== EPB41L2 – Erythrocyte membrane protein band 4.1 like 2, Canis lupus ==

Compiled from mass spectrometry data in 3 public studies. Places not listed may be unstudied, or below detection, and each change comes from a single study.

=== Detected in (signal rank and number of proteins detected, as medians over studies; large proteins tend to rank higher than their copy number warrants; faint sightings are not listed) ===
mammary tumor	rank 700 of 2000 (1 study)
endothelial colony-forming cells	rank 3600 of 7200 (1 study)

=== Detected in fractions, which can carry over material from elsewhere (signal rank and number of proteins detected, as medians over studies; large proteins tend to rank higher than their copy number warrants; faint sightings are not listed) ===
dog uterine stromal cells, extracellular vesicles	rank 480 of 2200 (1 study)